Ribonuclease H2 subunit B (rnaseh2b), Xenopus laevis

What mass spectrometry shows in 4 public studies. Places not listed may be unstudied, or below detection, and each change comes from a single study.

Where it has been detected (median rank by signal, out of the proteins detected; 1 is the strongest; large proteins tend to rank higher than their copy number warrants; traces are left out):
- oocytes; rank 1900 of 5100 (1 study)

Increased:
- UV-C irradiated DNA vs untreated DNA [sperm chromatin re-isolated from Xenopus laevis egg extract]: 4.7-fold (n=4)
- UV-C (2000 J/m2) treated vs untreated sperm chromatin, both in mock-depleted extract [chromatin-bound proteins from sperm chromatin incubated in Xenopus laevis egg extract]: 2.3-fold (n=4)

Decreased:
- dexamethasone (48 h) vs not induced [Xenopus laevis A6-MCI kidney epithelial cells (inducible Multicilin)]: 1.6-fold (n=3)
- dexamethasone (72 h) vs not induced [Xenopus laevis A6-MCI kidney epithelial cells (inducible Multicilin)]: 2.3-fold (n=3)